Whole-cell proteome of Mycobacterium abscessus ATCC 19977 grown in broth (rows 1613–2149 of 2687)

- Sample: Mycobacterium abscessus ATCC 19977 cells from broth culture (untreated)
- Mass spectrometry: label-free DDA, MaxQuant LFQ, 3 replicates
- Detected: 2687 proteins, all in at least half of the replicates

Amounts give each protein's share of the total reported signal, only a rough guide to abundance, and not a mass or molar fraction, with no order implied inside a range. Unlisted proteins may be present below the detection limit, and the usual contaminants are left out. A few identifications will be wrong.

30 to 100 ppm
- alc, Probable allantoicase
- arcA, Arginine deiminase
- aroK, Shikimate kinase
- cobT, Nicotinate-nucleotide--dimethylbenzimidazole phosphoribosyltransferase
- corA, Magnesium transport protein CorA
- dnaG, DNA primase
- eutB, Ethanolamine ammonia-lyase large subunit
- fni, Isopentenyl-diphosphate delta-isomerase
- ftsQ, Cell division protein FtsQ
- glgC, Glucose-1-phosphate adenylyltransferase
- glnD, Bifunctional uridylyltransferase/uridylyl-removing enzyme
- ispD, 2-C-methyl-D-erythritol 4-phosphate cytidylyltransferase
- ispE, 4-diphosphocytidyl-2-C-methyl-D-erythritol kinase
- kdpC, Potassium-transporting ATPase KdpC subunit
- lipA, Lipoyl synthase
- lpqB, Lipoprotein LpqB
- lysX, Lysylphosphatidylglycerol biosynthesis bifunctional protein LysX
- MAB_0028c, Low molecular weight protein antigen 6 PH domain-containing protein
- MAB_0036c, Probable cell division protein RodA
- MAB_0055c, Transcription regulator LysR family
- MAB_0056c, ATP-dependent helicase HrpA
- MAB_0068, Putative transcriptional regulator, GntR family
- MAB_0085c, Putative transcriptional regulator
- MAB_0088c, Putative oxidoreductase
- MAB_0105c, Probable oxidoreductase
- MAB_0114, Transmembrane protein
- MAB_0121, Rhodanese-like protein
- MAB_0122, DUF4328 domain-containing protein
- MAB_0152, Putative ankyrin-like protein
- MAB_0157, Hypothetical transcriptional regulator, MarR
- MAB_0159, Hypothetical 2-nitropropane dioxygenase
- MAB_0172, Probable phosphoesterase
- MAB_0190c, Galactan 5-O-arabinofuranosyltransferase
- MAB_0199, Probable phosphoesterase, PA-phosphatase related protein
- MAB_0205c, Transmembrane protein alanine and leucine rich
- MAB_0207c, Probable quinone oxidoreductase
- MAB_0243, Uncharacterized protein
- MAB_0253, Lipoprotein LppV
- MAB_0254c, Putative phosphoglycerate mutase
- MAB_0259c, Putative short-chain dehydrogenase/reductase
- MAB_0272, Uncharacterized protein
- MAB_0274c, DUF4334 domain-containing protein
- MAB_0279c, DNA ligase (ATP)
- MAB_0283c, Transmembrane protein
- MAB_0311c, FAD-binding PCMH-type domain-containing protein
- MAB_0313c, Putative aminoglycoside phosphotransferase
- MAB_0329, DNA polymerase III, epsilon subunit (DnaQ)
- MAB_0341, Putative transcriptional regulator, TetR family
- MAB_0349c, Putative hydrolase, alpha/beta fold
- MAB_0358, Hypothetical conserved membrane protein PknM or conserved lipoprotein LppH
- MAB_0362c, N-acetylglucosamine-6-phosphate deacetylase NagA
- MAB_0364c, ATPase, BadF/BadG/BcrA/BcrD type
- MAB_0365c, Probable sugar-transport integral membrane protein
- MAB_0366, Bac_luciferase domain-containing protein
- MAB_0377, Putative transcriptional regulator, TetR family
- MAB_0379, Enoyl-CoA hydratase 2
- MAB_0396c, Lumazine-binding domain
- MAB_0406c, Cysteine synthase/cystathionine beta-synthase family
- MAB_0407c, Metallophos_2 domain-containing protein
- MAB_0430, Fido domain-containing protein
- MAB_0435c, Putative transcriptional regulator
- MAB_0445, Three-Cys-motif partner protein TcmP
- MAB_0462c, DUF1942 domain-containing protein
- MAB_0484, Putative hydrolase/esterase/lipase
- MAB_0488, Uncharacterized protein
- MAB_0491, Probable DNA polymerase III, delta subunit
- MAB_0501c, Probable peptidase S15
- MAB_0509c, Aminopeptidase N
- MAB_0530, Probable transcriptional regulator, TetR family
- MAB_0535, Dihydropteroate synthase
- MAB_0551, Cobalt transporter subunit (CbtA)
- MAB_0576c, Putative ABC transporter ATP-binding protein
- MAB_0580, Probable acyl-CoA dehydrogenase FadE
- MAB_0582c, Secreted protein
- MAB_0583c, Putative oxidoreductase
- MAB_0584, Acyl-CoA_dh_2 domain-containing protein
- MAB_0587, Probable acetamidase/formamidase
- MAB_0592c, DoxX family membrane protein
- MAB_0594c, Probable acyl-CoA dehydrogenase FadE
- MAB_0595c, Probable acyl-CoA dehydrogenase FadE
- MAB_0603c, Possible 2-nitropropane dioxygenase
- MAB_0606c, Probable enoyl-CoA hydratase EchA
- MAB_0614, Probable acyl-CoA dehydrogenase FadE
- MAB_0637c, Putative conserved ATPase
- MAB_0653, Hypothetical MoxR-like ATPase
- MAB_0679c, Probable hydrolase
- MAB_0684c, Hypothetical conserved protein
- MAB_0685, Aminotransferase
- MAB_0686, Putative transcription regulator, TetR family
- MAB_0693, Glutathione peroxidase
- MAB_0700c, Putative Dyp-type peroxidase
- MAB_0708, Transmembrane protein
- MAB_0746, Phosphate-binding protein PstS
- MAB_0760c, CAS/CSE protein involved in chromosome segregation
- MAB_0761c, Putative 3-hydroxyacyl-CoA dehydrogenase
- MAB_0782, Uncharacterized protein
- MAB_0800, Uncharacterized protein
- MAB_0821, Probable 4-aminobutyrate aminotransferase (GabT)
- MAB_0823, Probable aldehyde dehydrogenase
- MAB_0826c, Possible esterase LipW
- MAB_0827, Hypothetical short-chain dehydrogenase/reductase
- MAB_0833, Short-chain dehydrogenase/reductase
- MAB_0840c, DNA-binding protein
- MAB_0845, Probable fatty-acid-CoA racemase Far
- MAB_0847c, Probable aminotransferase
- MAB_0857, Putative monooxygenase
- MAB_0858, Hypothetical luciferase-like monooxygenase
- MAB_0859, Polyketide cyclase/dehydrase and lipid transport
- MAB_0862c, Helicase_C_3 domain-containing protein
- MAB_0865, Probable molybdopterin biosynthesis protein Mog
- MAB_0866, Probable molybdopterin-converting factor subunit 2 (MoaE)
- MAB_0898, Probable transcriptional regulator, AsnC family
- MAB_09, Putative phenylacetic acid degradation protein PaaE/phenylacetate-CoA oxygenase/reductase, PaaK subunit
- MAB_0903, Putative enoyl-CoA hydratase/isomerase
- MAB_0906, Putative phenylacetic acid degradation protein PaaA/phenylacetate-CoA oxygenase, PaaG subunit
- MAB_0907, Putative phenylacetic acid degradation protein PaaB/phenylacetate-CoA oxygenase, PaaH subunit
- MAB_0911, Phenylacetate-coenzyme A ligase
- MAB_0957, Secreted protein
- MAB_0970c, Probable drug resistance transporter
- MAB_0973, DUF779 domain-containing protein
- MAB_0979, Putative HTH-type transcriptional regulator MarR
- MAB_0985, Putative monooxygenase EthA
- MAB_0987c, Probable membrane protein, MmpL
- MAB_1002, Putative acetyl-CoA C-acyltransferase (Thiolase)
- MAB_1011c, Putative YrbE family protein
- MAB_1012c, Putative YrbE family protein
- MAB_1027, Uncharacterized protein
- MAB_1054, ATP-dependent DNA helicase
- MAB_1059c, Bac_luciferase domain-containing protein
- MAB_1074c, Exopolyphosphatase
- MAB_1077, Histidine kinase
- MAB_1094, DNA sulfur modification protein DndB
- MAB_1095, PAPS_reduct domain-containing protein
- MAB_1100c, Uncharacterized protein
- MAB_1102, Uncharacterized protein
- MAB_1112c, Putative quinone oxidoreductase
- MAB_1117c, PASTA domain-containing protein
- MAB_1119, DUF5642 domain-containing protein
- MAB_1149, Probable transcriptional regulator, TetR family
- MAB_1159, Putative iron permease FTR1
- MAB_1166, Septum formation initiator
- MAB_1173c, HTH cro/C1-type domain-containing protein
- MAB_1193c, SGNH_hydro domain-containing protein
- MAB_1205, Thioredox_DsbH domain-containing protein
- MAB_1265c, Uroporphyrin-III C-methyltransferase
- MAB_1275, Putative ABC transporter, ATP-binding protein
- MAB_1283c, Uncharacterized protein
- MAB_1284c, Uncharacterized protein
- MAB_1287, Probable conserved membrane protein, MmpL family
- MAB_1295c, Probable O-methyltransferase OMT
- MAB_1305, Probable short-chain dehydrogenase/reductase
- MAB_1319, FO synthase
- MAB_1325c, Probable NADPH dependent 2,4-dienoyl-CoA reductase FadH
- MAB_1331, Proline dehydrogenase
- MAB_1345, Dihydropteroate synthase
- MAB_1346, Glyco_trans_2-like domain-containing protein
- MAB_1348, DivIVA domain-containing protein
- MAB_1395, Bcr/CflA family efflux transporter
- MAB_1410c, Hypothetical histidine triad (HIT) protein
- MAB_1413, Smu12A
- MAB_1445, Putative undecaprenyl-phosphate alpha-N-acetylglucosaminyltransferase
- MAB_1446, ATP synthase I
- MAB_1456c, Corrinoid adenosyltransferase
- MAB_1459c, Adenylate cyclase
- MAB_1485, dITP/XTP pyrophosphatase
- MAB_1517c, Probable O-methyltransferase Omt
- MAB_1540, Probable sodium:dicarboxylate symporter
- MAB_1542c, Probable amino acid permease
- MAB_1558c, Probable amidase
- MAB_1578c, Hypothetical transcriptional regulator, TetR
- MAB_1584, MDMPI_N domain-containing protein
- MAB_1599, Conserved hypothetical membrane protein
- MAB_1605, Integral membrane protein
- MAB_1608c, MHB domain-containing protein
- MAB_1619, AAA domain-containing protein
- MAB_1625, DegV domain-containing protein
- MAB_1633, Putative DNA polymerase III delta subunit
- MAB_1635, CP_ATPgrasp_1 domain-containing protein
- MAB_1636, Alpha-E domain-containing protein
- MAB_1637, Transglutaminase-like
- MAB_1644, DUF3298 domain-containing protein
- MAB_1645, DUF3298 domain-containing protein
- MAB_1677, Uncharacterized protein
- MAB_1678c, Putative ferric uptake regulator FurB
- MAB_1704c, 1-aminocyclopropane-1-carboxylate deaminase
- MAB_1707, Deoxyguanosinetriphosphate triphosphohydrolase-like protein
- MAB_1710c, Hydrolase_4 domain-containing protein
- MAB_1762, Phage-related protein
- MAB_1763, HTH cro/C1-type domain-containing protein
- MAB_1767, Uncharacterized protein
- MAB_1768, Uncharacterized protein
- MAB_1769, Uncharacterized protein
- MAB_1819c, Uncharacterized protein
- MAB_1822, Uncharacterized protein
- MAB_1826, DUF2971 domain-containing protein
- MAB_1835c, Immunogenic protein MPT64
- MAB_1863, Probable acyl-CoA dehydrogenase FadE
- MAB_1871, DUF3145 domain-containing protein
- MAB_1880c, Regulator of polyketide synthase expression
- MAB_1888, Acyl-ACP thioesterase
- MAB_1893, Lipoprotein LpqN
- MAB_1926, Putative transcriptional regulatory protein PrrA
- MAB_1929, Endo/exonuclease/phosphatase domain-containing protein
- MAB_1930c, Conserved hypothetical integral membrane protein
- MAB_1964, Transmembrane protein
- MAB_1972c, Methyltransf_11 domain-containing protein
- MAB_1983, Uncharacterized protein
- MAB_1988c, Non-specific serine/threonine protein kinase
- MAB_1991c, Alpha-(1->6)-mannopyranosyltransferase A
- MAB_1994c, Probable conserved lipoprotein LppM
- MAB_2021c, Putative carboxymuconolactone decarboxylase
- MAB_2024, Amidase family protein
- MAB_2048c, Probable cytochrome P450
- MAB_2051, Thiolase C-terminal domain-containing protein
- MAB_2053, Luciferase-like
- MAB_2067c, Probable acetyl/propionyl-CoA carboxylase beta subunit AccD2
- MAB_2081, Probable acyl CoA dehydrogenase
- MAB_2082, PRTRC system protein E
- MAB_2085, Probable acyl CoA dehydrogenase
- MAB_2106c, Probable conserved lipoprotein LppL
- MAB_2107, Uncharacterized protein
- MAB_2109, Putative phosphoglycerate/bisphosphoglycerate mutase
- MAB_2114c, Luciferase-like
- MAB_2125c, Nitroreductase domain-containing protein
- MAB_2128c, PAC2 family protein
- MAB_2130, Putative hydrolase
- MAB_2139, NADH-quinone oxidoreductase subunit F
- MAB_2140, NADH-quinone oxidoreductase
- MAB_2152, Putative transcriptional regulator, TetR family
- MAB_2159, tRNA (adenine(58)-N(1))-methyltransferase TrmI
- MAB_2189, Probable ATP-dependent DNA helicase HelY
- MAB_2194, Probabme short-chain dehydrogenase/reductase
- MAB_2197, Probable precorrin-6X reductase CobK
- MAB_2198c, Probable cobalamin biosynthesis protein CobI
- MAB_2199c, Probable precorrin-8X methylmutase CobH
- MAB_2205, Amidohydro_3 domain-containing protein
- MAB_2211c, Putative membrane protein, MmpS
- MAB_2213, Putative thioesterase
- MAB_2220c, SalK
- MAB_2309c, Putative transcriptional regulator
- MAB_2317c, Phage shock protein A (IM30)
- MAB_2329c, MspA protein
- MAB_2333c, Putative 3-methyladenine DNA glycosylase AlkA
- MAB_2345, DUF4352 domain-containing protein
- MAB_2346, DUF4352 domain-containing protein
- MAB_2357, HAD-superfamily hydrolase
- MAB_2358, Uncharacterized protein
- MAB_2380c, Putative transcriptional regulator, TetR family
- MAB_2389, Possible fumarate reductase/succinate dehydrogenase
- MAB_2392, Putative transcriptional regulator, TetR
- MAB_2396, Probable acetyltransferase
- MAB_2399, Membrane associated protein
- MAB_2404, HTH merR-type domain-containing protein
- MAB_2410c, CBS domain-containing protein
- MAB_2411c, CBS domain-containing protein
- MAB_2415c, Transcriptional regulator BlaI
- MAB_2433, Molybdenum ABC transporter ModA, periplasmic
- MAB_2441, Usp domain-containing protein
- MAB_2471c, Ferric uptake regulation protein FurA
- MAB_2475c, Activator of Hsp90 ATPase homologue 1/2-like C-terminal domain-containing protein
- MAB_2490, DUF1802 family protein
- MAB_2545c, Hypothetical nitrilase/cyanide hydratase and apolipoprotein N-acyltransferase
- MAB_2577, Putative TetR-family transcriptional regulator
- MAB_2606c, Putative transcriptional regulator, TetR family
- MAB_2646c, Tryptophan-associated transmembrane protein
- MAB_2648c, Putative transcriptional regulator, MarR family
- MAB_2673c, L-aspartate oxidase
- MAB_2687c, 8-amino-7-oxononanoate synthase (BioF)
- MAB_2689, Probable acyltransferase
- MAB_2699c, Pseudouridine synthase
- MAB_2701, Probable L-asparaginase
- MAB_2704, Methyltransf_11 domain-containing protein
- MAB_2731, Putative transcriptional regulator, TetR family
- MAB_2734c, AMIN-like domain-containing protein
- MAB_2740c, Probable oxidoreductase
- MAB_2743, DUF5666 domain-containing protein
- MAB_2750c, Probable transcriptional regulatory protein
- MAB_2751, Mannosyltransferase MptB
- MAB_2752, Probable ATP-binding protein ABC transporter
- MAB_2776, DUF2207 domain-containing protein
- MAB_2800, MspA protein
- MAB_2804c, Putative ABC-type transporter, periplasmic component
- MAB_2805c, Protease
- MAB_2808c, Riboflavin biosynthesis protein RibD
- MAB_2818c, Putative hydrolase
- MAB_2833, Probable beta-lactamase
- MAB_2850c, Putative pre-16S rRNA nuclease
- MAB_2855c, Kae1-associated kinase
- MAB_2858c, Alpha-E domain-containing protein
- MAB_2894c, Probable phosphatidylinositol alpha-mannosyltransferase
- MAB_2895c, Putative acyltransferase
- MAB_2896c, Phosphatidylinositol phosphate synthase
- MAB_2901c, 4HBT domain-containing protein
- MAB_2902, DUF1990 domain-containing protein
- MAB_2904, Probable pyridoxamine 5-phosphate oxidase
- MAB_2948c, Probable short-chain dehydrogenase/reductase
- MAB_2950c, Toxin
- MAB_2957c, Putative transcriptional regulator, TetR family
- MAB_2964, SnoaL-like domain-containing protein
- MAB_2965c, Amidohydro_3 domain-containing protein
- MAB_2971c, Putative oxidoreductase
- MAB_2975c, AFG1-like ATPase
- MAB_2979, Peptide-methionine (R)-S-oxide reductase
- MAB_2985c, Coproporphyrinogen III oxidase
- MAB_2988, HRDC domain-containing protein
- MAB_2989, Chloramphenicol acetyltransferase
- MAB_2993c, Amino acid permease
- MAB_3006, LytR_C domain-containing protein
- MAB_3007c, Inositol-1-monophosphatase
- MAB_3018, Putative transcriptional regulator, GntR family
- MAB_3033, Proteasome assembly chaperones 2
- MAB_3045c, Uncharacterized protein
- MAB_3075c, Uncharacterized protein
- MAB_3078, Putative transcriptional regulator, TetR family
- MAB_3082, S-adenosyl-L-methionine-dependent methyltransferase
- MAB_3094c, Multimeric flavodoxin WrbA
- MAB_3095c, TPR repeat-containing protein
- MAB_3117c, Possible 4-phosphopantetheinyl transferase
- MAB_3123, Putative acyl-CoA dehydrogenase
- MAB_3166, Glyoxalase_6 domain-containing protein
- MAB_3170c, Zinc metalloprotease Rip1
- MAB_3183c, Probable dienelactone hydrolase
- MAB_3189c, DNA helicase
- MAB_3206c, Putative transcriptional regulator, TetR
- MAB_3216c, Putative transcriptional regulator, TetR family
- MAB_3271, Bac_luciferase domain-containing protein
- MAB_3273c, Putative transcriptional regulator, TetR family
- MAB_3282c, Probable lipase
- MAB_3285, Thiamine-monophosphate kinase
- MAB_3326c, Probable aminotransferase, class III
- MAB_3327c, Putative transcriptional regulator, AsnC family
- MAB_3330, Putative salicylate hydroxylase
- MAB_3343, ACT domain-containing protein
- MAB_3357c, Cysteine desulfurase
- MAB_3360c, NAD(P)-bd_dom domain-containing protein
- MAB_3365, 1,4-alpha-glucan-branching protein
- MAB_3371c, Polyketide cyclase / dehydrase and lipid transport
- MAB_3382c, Probable enoyl-CoA hydratase/isomerase
- MAB_3385, HTH cro/C1-type domain-containing protein
- MAB_3415c, Glutaredoxin-like protein NrdH
- MAB_3423, Probable cytochrome P450
- MAB_3437c, Putative transcriptional regulator, TetR family
- MAB_3442, STAS/SEC14 domain-containing protein
- MAB_3447c, Putative lipase/esterase
- MAB_3451c, UPF0145 protein MAB_3451c
- MAB_3452c, Carboxylic ester hydrolase
- MAB_3461c, Nitroreductase
- MAB_3463, Putative O-methyltransferase, family 3
- MAB_3465, Putative sulfate transporter/antisigma-factor
- MAB_3472, Secreted protein
- MAB_3479c, Putative regulatory protein, IclR family
- MAB_3484c, Uncharacterized protein
- MAB_3489c, Putative acyl-CoA synthetase FadD
- MAB_3497, DUF4241 domain-containing protein
- MAB_3513c, NAD(+) diphosphatase
- MAB_3532, Uncharacterized protein
- MAB_3535, Isochorismate synthase
- MAB_3536, Putative acetyltransferase
- MAB_3540c, Probable two component sensor kinase
- MAB_3550c, Uncharacterized protein
- MAB_3551c, Diacylglycerol O-acyltransferase
- MAB_3556, Putative hydrolase, alpha/beta fold
- MAB_3559c, HTH cro/C1-type domain-containing protein
- MAB_3582, Putative transcriptional regulator, GntR family
- MAB_3612c, Putative dTDP-rhamnosyltransferase
- MAB_3614, LytR family transcriptional regulator
- MAB_3635c, Gluconokinase
- MAB_3639, Putative luciferase-like protein
- MAB_3644, Uncharacterized protein
- MAB_3650, Putative TetR-family transcriptional regulator
- MAB_3652, VOC domain-containing protein
- MAB_3663, Uncharacterized protein
- MAB_3666, YbaB/EbfC family DNA-binding protein
- MAB_3680, Strictosidine synthase family protein
- MAB_3684c, Putative exodeoxyribonuclease
- MAB_3689, Putative methyltransferase
- MAB_3710, Possible multi-functional enzyme with acyl-CoA-reductase activity AcrA1
- MAB_3724c, Probable RNA polymerase sigma-D factor
- MAB_3733c, SnoaL-like domain-containing protein
- MAB_3736c, TsaD domain-containing protein
- MAB_3738c, Putative hydrolase alpha/beta fold
- MAB_3755c, Type VII secretion-associated protein
- MAB_3775c, Putative monooxygenase
- MAB_3787, Putative S-adenosyl-L-methionine-dependent methyltransferase MAB_3787
- MAB_3810, Putative hydrolase, alpha/beta fold
- MAB_3829c, Ethanolamine permease
- MAB_3843, UspA domain-containing protein
- MAB_3852c, Putative transcriptional regulator, TetR family
- MAB_3855c, Putative lipoprotein LprC
- MAB_3859c, Possible enoyl-CoA hydratase/isomerase
- MAB_3872c, Probable drug-transport integral membrane protein
- MAB_3875, Putative transcriptional regulator, TetR family
- MAB_3880, Probable lipase/esterase LipG
- MAB_3882c, Glycerol-3-phosphate dehydrogenase
- MAB_3914c, Probable oxidoreductase
- MAB_3932c, Transmembrane protein
- MAB_3934c, Possible hydrolase, alpha/beta fold
- MAB_3951, DUF3349 domain-containing protein
- MAB_3954c, Polyketide cyclase / dehydrase and lipid transport
- MAB_3971, Uncharacterized protein
- MAB_3974c, Putative cytochrome C biogenesis protein ResB
- MAB_3976c, Possible thioredoxin
- MAB_3984c, Putative metal transporter ATPase
- MAB_3995, Hydrolase
- MAB_4000, Uncharacterized protein
- MAB_4002c, Putative acyltransferase
- MAB_4008c, Deazaflavin-dependent nitroreductase
- MAB_4009c, Deazaflavin-dependent nitroreductase
- MAB_4010c, Diacylglycerol kinase catalytic domain protein
- MAB_4011c, AP_endonuc_2 domain-containing protein
- MAB_4045c, Probable ATP-binding protein ABC transporter
- MAB_4046c, Putative transcriptional regulator, TetR family
- MAB_4089c, Putative transcriptional regulator, TetR family
- MAB_4106c, Acetyltransferase
- MAB_4109c, Putative methyltransferase
- MAB_4163c, Probable fatty-acid-CoA ligase FadD
- MAB_4173, Rieske-type oxygenase
- MAB_4177c, Sulfotransferase
- MAB_4180, Putative transcriptional regulator, IclR family
- MAB_4190, Lipoprotein
- MAB_4192, DUF4352 domain-containing protein
- MAB_4193, Uncharacterized protein
- MAB_4197, Phosphomethylpyrimidine kinase (ThiD)
- MAB_4198, KANL3/Tex30 alpha/beta hydrolase-like domain-containing protein
- MAB_4211c, Uncharacterized protein
- MAB_4218c, Possible thiamine biosynthesis oxidoreductase ThiO
- MAB_4222, Transmembrane protein
- MAB_4224, Serine/threonine-protein kinase PknG
- MAB_4248c, 4HBT domain-containing protein
- MAB_4261c, Putative short chain dehydrogenase/reductase
- MAB_4276c, Probable conserved lipoprotein DsbF
- MAB_4282c, Isoniazid inductible gene protein IniC
- MAB_4292, Putative transcriptional regulator, LuxR family
- MAB_4308c, DUF2218 domain-containing protein
- MAB_4326c, Uncharacterized protein
- MAB_4338c, Dimethyladenosine transferase
- MAB_4341, DNA ligase D polymerase domain-containing protein
- MAB_4347, Putative regulatory protein
- MAB_4349c, DUF1989 domain-containing protein
- MAB_4354, Putative NADH dehydrogenase/NAD(P)H nitroreductase
- MAB_4356c, Pyruvate ferredoxin/flavodoxin oxidoreductase
- MAB_4360c, Possible transcriptional TetR regulatory protein
- MAB_4380, Putative IclR-family regulatory protein
- MAB_4392, Probable queuosine precursor transporter
- MAB_4417c, Probable aminotransferase
- MAB_4419, Tartrate dehydrogenase
- MAB_4430c, Putative oxidoreductase
- MAB_4446, TIGR03086 family protein
- MAB_4457, Putative cytochrome P450
- MAB_4465, Tox-REase-7 domain-containing protein
- MAB_4466, HEAT repeat domain-containing protein
- MAB_4469c, Sulfatase family protein
- MAB_4470c, F5/8 type C domain-containing protein
- MAB_4479, Putative transcriptional regulator, TetR family
- MAB_4498c, Putative two-component system response regulator,LuxR family
- MAB_4504c, Uncharacterized protein
- MAB_4505c, Uncharacterized protein
- MAB_4519c, Putative two-component system response regulator,LuxR family
- MAB_4521c, AI-2E family transporter
- MAB_4536, Probable zinc metalloprotease
- MAB_4538c, Putative acyl-CoA dehydrogenase FadE
- MAB_4544c, Diacylglycerol O-acyltransferase
- MAB_4554c, Aminopeptidase N
- MAB_4560, Alcohol dehydrogenase
- MAB_4569c, Probable fatty-acid-CoA ligase FadD
- MAB_4585c, Putative S-adenosyl-L-methionine-dependent methyltransferase MAB_4585c
- MAB_4591, Putative phosphotyrosine protein phosphatase
- MAB_4606c, Putative S-adenosyl-L-methionine-dependent methyltransferase MAB_4606c
- MAB_4607c, Putative S-adenosyl-L-methionine-dependent methyltransferase MAB_4607c
- MAB_4613, Similarity with UbiE/COQ5 methyltransferase
- MAB_4622c, 5,10-methylenetetrahydrofolate reductase
- MAB_4629, VOC domain-containing protein
- MAB_4631c, Putative transcriptional regulator, IclR family
- MAB_4647, Putative transcriptional regulator, TetR family
- MAB_4649c, Polyketide cyclase / dehydrase and lipid transport
- MAB_4695c, Putative glycosyltransferase/rhamnosyltransferase
- MAB_4696c, Possible methyltransferase
- MAB_4697, Gap protein
- MAB_4699c, Sulfotransferase family protein
- MAB_4735, Putative starvation-induced DNA protecting protein/Ferritin and Dps
- MAB_4751, PNPLA domain-containing protein
- MAB_4761, ABC transporter ATP-binding protein
- MAB_4762, ABC-2 type transporter transmembrane domain-containing protein
- MAB_4777c, Glucanase
- MAB_4782, Rv2525c-like glycoside hydrolase-like domain-containing protein
- MAB_4790, Possible oxidoreductase
- MAB_4801, Possible twin-arginine translocation pathway
- MAB_4844c, Putative regulatory protein, ArsR family
- MAB_4853c, Probable cation-transporting ATPase G
- MAB_4865, Putative pyridine nucleotide-disulphide oxidoreductase
- MAB_4867c, Probable dCTP deaminase/DeoxyUTP pyrophosphatase
- MAB_4884c, Uncharacterized protein
- MAB_4900c, Integral membrane protein
- MAB_4906, Putative transcriptional regulator, PadR family
- MAB_4913c, Putative short chain dehydrogenase/reductase
- MAB_4920c, Mannosylglycerate hydrolase MGH1-like glycoside hydrolase domain-containing protein
- MAB_4928c, UPF0301 protein MAB_4928c
- MAB_4938, Possible alternative RNA polymerase sigma factor SigM
- MAB_4942, N-acetylmuramoyl-L-alanine amidase CwlM
- MAB_4946, Putative transcriptional regulator, TetR
- MAB_p05c, Mercury resistance operon repressor MerR
- MAB_p08, Alkylmercury lyase
- MAB_p09, Probable FAD-dependent pyridine nucleotide-disulphide oxidoreductase
- MAB_p10, Putative resolvase/invertase/recombinase
- MAB_p19c, Uncharacterized protein
- map, Methionine aminopeptidase
- mca, Mycothiol S-conjugate amidase
- metE, 5-methyltetrahydropteroyltriglutamate--homocysteine methyltransferase
- metXA, Homoserine O-acetyltransferase
- miaA, tRNA dimethylallyltransferase
- mnmA, tRNA-specific 2-thiouridylase MnmA
- mraY, Phospho-N-acetylmuramoyl-pentapeptide-transferase
- mtnP, S-methyl-5-thioadenosine phosphorylase
- murI, Glutamate racemase
- murT, Lipid II isoglutaminyl synthase (glutamine-hydrolyzing) subunit MurT
- mutM, Formamidopyrimidine-DNA glycosylase
- nadD, Probable nicotinate-nucleotide adenylyltransferase
- nrdI, Protein NrdI
- nuoC, NADH-quinone oxidoreductase subunit C
- nuoD, NADH-quinone oxidoreductase subunit D
- pth, Peptidyl-tRNA hydrolase
- purN, Phosphoribosylglycinamide formyltransferase
- recF, DNA replication and repair protein RecF
- rlmN, Probable dual-specificity RNA methyltransferase RlmN
- rsmI, Ribosomal RNA small subunit methyltransferase I
- tadA, tRNA-specific adenosine deaminase
- tatB, Sec-independent protein translocase protein TatB
- tetR, DNA-binding transcriptional repressor TetR
- tgt, Queuine tRNA-ribosyltransferase
- thiG, Thiazole synthase
- trmB, tRNA (guanine-N(7)-)-methyltransferase
- trmD, tRNA (guanine-N(1)-)-methyltransferase
- tsaD, tRNA N6-adenosine threonylcarbamoyltransferase
- ung, Uracil-DNA glycosylase
- ureC, Urease subunit alpha
- ureG, Urease accessory protein UreG
- xseB, Exodeoxyribonuclease 7 small subunit